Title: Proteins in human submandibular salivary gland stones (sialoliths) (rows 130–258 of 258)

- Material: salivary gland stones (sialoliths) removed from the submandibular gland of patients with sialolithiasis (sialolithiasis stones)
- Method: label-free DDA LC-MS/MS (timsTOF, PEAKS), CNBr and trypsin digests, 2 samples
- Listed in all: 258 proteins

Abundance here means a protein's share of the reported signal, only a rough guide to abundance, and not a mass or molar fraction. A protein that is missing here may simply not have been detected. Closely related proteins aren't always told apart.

130. FOC60_09770 Metal ABC transporter ATP-binding protein from Rothia dentocariosa  450 ppm, found in 1 of 2
131. mntA Manganese transport system ATP-binding protein MntA from Rothia dentocariosa  450 ppm, found in 1 of 2
132. glpX Fructose-1 6-bisphosphatase from Rothia dentocariosa  440 ppm, found in 1 of 2
133. aceE Pyruvate dehydrogenase E1 component from Rothia dentocariosa  430 ppm
134. sucD Succinate--CoA ligase from Rothia dentocariosa  420 ppm, found in 1 of 2
135. rpoC DNA-directed RNA polymerase subunit beta' from Rothia dentocariosa  410 ppm, found in 1 of 2
136. A0A384MDQ7 Epididymis secretory sperm binding protein from Homo sapiens  350 ppm
137. fabD_2 Malonyl CoA-acyl carrier protein transacylase from Rothia dentocariosa  340 ppm, found in 1 of 2
138. FOC60_04010 ACP S-malonyltransferase from Rothia dentocariosa  340 ppm, found in 1 of 2
139. gcvT Aminomethyltransferase from Rothia dentocariosa  340 ppm, found in 1 of 2
140. EPX Eosinophil peroxidase from Homo sapiens  330 ppm, found in 1 of 2
141. ndk Nucleoside diphosphate kinase from Rothia dentocariosa  330 ppm, found in 1 of 2
142. HXO55_09485 DUF3073 domain-containing protein from Rothia dentocariosa  330 ppm, found in 1 of 2
143. HMPREF0733_10519 DUF3073 domain-containing protein from Rothia dentocariosa  330 ppm, found in 1 of 2
144. CRM92_08510 DUF3073 domain-containing protein from Rothia dentocariosa  330 ppm, found in 1 of 2
145. HXO54_06000 DUF3073 domain-containing protein from Rothia dentocariosa  330 ppm, found in 1 of 2
146. rnj Ribonuclease J from Rothia dentocariosa  320 ppm, found in 1 of 2
147. S100A12 Protein S100-A12 from Homo sapiens  300 ppm
148. dapA 4-hydroxy-tetrahydrodipicolinate synthase from Rothia dentocariosa  290 ppm, found in 1 of 2
149. eno Enolase from Streptomyces inhibens  280 ppm, found in 1 of 2
150. FHR20_003716 Acetyl-CoA acetyltransferase family protein from Sphingomonas leidyi  270 ppm, found in 1 of 2
151. HXO55_03760 ROK family protein from Rothia dentocariosa  260 ppm, found in 1 of 2
152. HXO54_00800 ROK family protein from Rothia dentocariosa  260 ppm, found in 1 of 2
153. FOC60_03385 ROK family protein from Rothia dentocariosa  260 ppm, found in 1 of 2
154. CRM92_00350 Polyphosphate glucokinase from Rothia dentocariosa  260 ppm, found in 1 of 2
155. HXO56_01660 ROK family protein from Rothia dentocariosa  260 ppm, found in 1 of 2
156. ppgK Polyphosphate glucokinase from Rothia dentocariosa  260 ppm, found in 1 of 2
157. NCTC5908_00216 Nickel uptake substrate-specific transmembrane region from Aggregatibacter aphrophilus  250 ppm, found in 1 of 2
158. DOL88_00820 DUF4198 domain-containing protein from Aggregatibacter aphrophilus  250 ppm, found in 1 of 2
159. DPV99_11110 DUF4198 domain-containing protein from Aggregatibacter aphrophilus  250 ppm, found in 1 of 2
160. NCTC5906_01925 Nickel uptake substrate-specific transmembrane region from Aggregatibacter aphrophilus  250 ppm, found in 1 of 2
161. upp Uracil phosphoribosyltransferase from Rothia dentocariosa  250 ppm, found in 1 of 2
162. atpD ATP synthase subunit beta from Rothia dentocariosa  230 ppm, found in 1 of 2
163. HMPREF0733_10526 Transcriptional regulator PadR family from Rothia dentocariosa  230 ppm, found in 1 of 2
164. NCTC10918_01590 Transcriptional regulator Acidobacterial PadR-family from Rothia dentocariosa  230 ppm, found in 1 of 2
165. CRM92_08545 PadR family transcriptional regulator from Rothia dentocariosa  230 ppm, found in 1 of 2
166. HXO56_02715 PadR family transcriptional regulator from Rothia dentocariosa  230 ppm, found in 1 of 2
167. HXO56_11250 Aminotransferase class V-fold PLP-dependent enzyme from Rothia dentocariosa  220 ppm, found in 1 of 2
168. csd Cysteine desulfurase from Rothia dentocariosa  220 ppm, found in 1 of 2
169. CRM92_06240 Cysteine desulfurase from Rothia dentocariosa  220 ppm, found in 1 of 2
170. acpP Acyl carrier protein from Rothia dentocariosa  220 ppm, found in 1 of 2
171. FHR20_000715 Chromatin remodeling complex protein RSC6 from Sphingomonas leidyi  220 ppm, found in 1 of 2
172. cypB Peptidyl-prolyl cis-trans isomerase from Rothia dentocariosa  220 ppm, found in 1 of 2
173. CRM92_10240 Peptidyl-prolyl cis-trans isomerase from Rothia dentocariosa  220 ppm, found in 1 of 2
174. tuf Elongation factor Tu from Rothia dentocariosa  220 ppm, found in 1 of 2
175. HMPREF0733_11859 Flavodoxin-like protein from Rothia dentocariosa  220 ppm, found in 1 of 2
176. kefF Glutathione-regulated potassium-efflux system ancillary protein kefF from Rothia dentocariosa  220 ppm, found in 1 of 2
177. pfp ATP-dependent 6-phosphofructokinase from Rothia dentocariosa  210 ppm
178. pfkA ATP-dependent 6-phosphofructokinase from Rothia dentocariosa  210 ppm
179. FOC60_10650 DUF1269 domain-containing protein from Rothia dentocariosa  200 ppm, found in 1 of 2
180. rpoB DNA-directed RNA polymerase subunit beta from Rothia dentocariosa  190 ppm, found in 1 of 2
181. HMPREF0733_12052 Ribonucleoside-diphosphate reductase from Rothia dentocariosa  170 ppm, found in 1 of 2
182. nrdE2 Ribonucleoside-diphosphate reductase from Rothia dentocariosa  170 ppm, found in 1 of 2
183. B2R4M6 Protein S100 from Homo sapiens  170 ppm, found in 1 of 2
184. clpB Chaperone protein ClpB from Rothia dentocariosa  170 ppm, found in 1 of 2
185. lsr2 Lsr2 from Rothia dentocariosa  170 ppm, found in 1 of 2
186. HMPREF0733_10704 Lsr2 family protein from Rothia dentocariosa  170 ppm, found in 1 of 2
187. HMPREF0733_10579 Phosphocarrier HPr family from Rothia dentocariosa  160 ppm, found in 1 of 2
188. CRM92_08775 HPr family phosphocarrier protein from Rothia dentocariosa  160 ppm, found in 1 of 2
189. B2R5H0 Protein S100 from Homo sapiens  150 ppm, found in 1 of 2
190. HEL-S-43 Protein S100 from Homo sapiens  150 ppm, found in 1 of 2
191. S100A11 Protein S100 from Microcebus murinus  150 ppm, found in 1 of 2
192. S100A11 Protein S100-A11 from Homo sapiens  150 ppm, found in 1 of 2
193. FHR20_001415 Outer membrane receptor protein involved in Fe transport from Sphingomonas leidyi  150 ppm, found in 1 of 2
194. carB_2 carbamoyl-phosphate synthase (glutamine-hydrolyzing) from Rothia dentocariosa  150 ppm, found in 1 of 2
195. carB Carbamoyl-phosphate synthase large chain from Rothia dentocariosa  150 ppm, found in 1 of 2
196. ackA Acetate kinase from Rothia dentocariosa  150 ppm, found in 1 of 2
197. rho Transcription termination factor Rho from Rothia dentocariosa  150 ppm, found in 1 of 2
198. tsf Elongation factor Ts from Rothia dentocariosa  140 ppm, found in 1 of 2
199. PLBD1 Phospholipase B-like 1 from Homo sapiens  140 ppm
200. dnaK Chaperone protein DnaK from Rothia dentocariosa  140 ppm, found in 1 of 2
201. S6B2A6 IgG H chain from Homo sapiens  130 ppm, found in 1 of 2
202. sucC Succinate--CoA ligase from Rothia dentocariosa  120 ppm, found in 1 of 2
203. asd aspartate-semialdehyde dehydrogenase from Rothia dentocariosa  120 ppm, found in 1 of 2
204. acpP Acyl carrier protein from Sphingomonas leidyi  120 ppm, found in 1 of 2
205. ptsP Phosphoenolpyruvate-protein phosphotransferase from Rothia dentocariosa  120 ppm, found in 1 of 2
206. ptsI Phosphoenolpyruvate-protein phosphotransferase from Rothia dentocariosa  120 ppm, found in 1 of 2
207. FHR20_003127 Iron complex outermembrane receptor protein from Sphingomonas leidyi  120 ppm, found in 1 of 2
208. CRM92_05825 Succinate dehydrogenase flavoprotein subunit from Rothia dentocariosa  110 ppm, found in 1 of 2
209. sdhA Succinate dehydrogenase flavoprotein subunit from Rothia dentocariosa  110 ppm, found in 1 of 2
210. HMPREF0733_11315 DUF4235 domain-containing protein from Rothia dentocariosa  110 ppm, found in 1 of 2
211. FOC60_01465 DUF4235 domain-containing protein from Rothia dentocariosa  110 ppm, found in 1 of 2
212. HMPREF0733_10476 DUF4177 domain-containing protein from Rothia dentocariosa  100 ppm, found in 1 of 2
213. CRM92_05220 DUF4177 domain-containing protein from Rothia dentocariosa  100 ppm, found in 1 of 2
214. NCTC10918_01536 DUF4177 domain-containing protein from Rothia dentocariosa  100 ppm, found in 1 of 2
215. gnd 6-phosphogluconate dehydrogenase decarboxylating from Rothia dentocariosa  94 ppm, found in 1 of 2
216. gndA 6-phosphogluconate dehydrogenase decarboxylating from Rothia dentocariosa  94 ppm, found in 1 of 2
217. yqjI 6-phosphogluconate dehydrogenase decarboxylating 2 from Rothia dentocariosa  94 ppm, found in 1 of 2
218. tpiA Triosephosphate isomerase from Rothia dentocariosa  80 ppm, found in 1 of 2
219. rplC Large ribosomal subunit protein uL3 from Rothia dentocariosa  73 ppm, found in 1 of 2
220. DOL88_09665 HU family DNA-binding protein from Aggregatibacter aphrophilus  71 ppm, found in 1 of 2
221. DPV99_08240 HU family DNA-binding protein from Aggregatibacter aphrophilus  71 ppm, found in 1 of 2
222. hupA NS2 from Aggregatibacter aphrophilus  71 ppm, found in 1 of 2
223. DPV83_07045 DNA-binding protein HU-alpha from Aggregatibacter segnis  71 ppm, found in 1 of 2
224. CRM92_05195 Crp/Fnr family transcriptional regulator from Rothia dentocariosa  66 ppm, found in 1 of 2
225. vfr Crp/Fnr family transcriptional regulator from Rothia dentocariosa  66 ppm, found in 1 of 2
226. HMPREF0733_10471 Cyclic nucleotide-binding domain protein from Rothia dentocariosa  66 ppm, found in 1 of 2
227. sufB Fe-S cluster assembly protein SufB from Amycolatopsis balhimycina  63 ppm
228. sufB Fe-S cluster assembly protein SufB from Streptomyces inhibens  63 ppm
229. sufB Fe-S cluster assembly protein SufB from Rothia dentocariosa  63 ppm
230. NCTC10918_00624 Cysteine desulfurase activator complex subunit SufB from Rothia dentocariosa  63 ppm
231. CRM92_08915 Ester cyclase from Rothia dentocariosa  60 ppm, found in 1 of 2
232. FOC60_08955 Ester cyclase from Rothia dentocariosa  60 ppm, found in 1 of 2
233. HXO56_05345 Ester cyclase from Rothia dentocariosa  60 ppm, found in 1 of 2
234. tuf Elongation factor Tu from Streptococcus mitis  58 ppm, found in 1 of 2
235. ftsZ Cell division protein FtsZ from Rothia dentocariosa  58 ppm, found in 1 of 2
236. FOC60_09065 Thioredoxin domain-containing protein from Rothia dentocariosa  50 ppm, found in 1 of 2
237. rplT Large ribosomal subunit protein bL20 from Streptococcus mitis  48 ppm, found in 1 of 2
238. CRM92_04120 GuaB3 family IMP dehydrogenase-related protein from Rothia dentocariosa  46 ppm, found in 1 of 2
239. HMPREF0733_10245 IMP dehydrogenase family protein from Rothia dentocariosa  46 ppm, found in 1 of 2
240. FOC60_07110 GuaB3 family IMP dehydrogenase-related protein from Rothia dentocariosa  46 ppm, found in 1 of 2
241. HEL-S-68p Phosphoglycerate kinase from Homo sapiens  46 ppm, found in 1 of 2
242. PGK1 Phosphoglycerate kinase from Microcebus murinus  46 ppm, found in 1 of 2
243. B4DHM5 Phosphoglycerate kinase from Homo sapiens  46 ppm, found in 1 of 2
244. B4DWQ3 Phosphoglycerate kinase from Homo sapiens  46 ppm, found in 1 of 2
245. PGK1 Phosphoglycerate kinase 1 from Homo sapiens  46 ppm, found in 1 of 2
246. B4E1H9 Phosphoglycerate kinase from Homo sapiens  46 ppm, found in 1 of 2
247. ANXA3 Annexin A3 from Homo sapiens  43 ppm, found in 1 of 2
248. rpmF Large ribosomal subunit protein bL32 from Rothia dentocariosa  38 ppm, found in 1 of 2
249. HEL-S-30 Pyruvate kinase from Homo sapiens  34 ppm, found in 1 of 2
250. B4DRT3 Pyruvate kinase from Homo sapiens  34 ppm, found in 1 of 2
251. PKM2 Pyruvate kinase from Homo sapiens  34 ppm, found in 1 of 2
252. PKM Pyruvate kinase from Homo sapiens  34 ppm, found in 1 of 2
253. folD Bifunctional protein FolD from Rothia dentocariosa  34 ppm, found in 1 of 2
254. hemY Coproporphyrinogen III oxidase from Rothia dentocariosa  23 ppm, found in 1 of 2
255. hemG Coproporphyrinogen III oxidase from Rothia dentocariosa  23 ppm, found in 1 of 2
256. guaB Inosine-5'-monophosphate dehydrogenase from Rothia dentocariosa  22 ppm, found in 1 of 2
257. rpsG Small ribosomal subunit protein uS7 from Rothia dentocariosa  18 ppm, found in 1 of 2
258. trpB Tryptophan synthase beta chain from Rothia dentocariosa  15 ppm, found in 1 of 2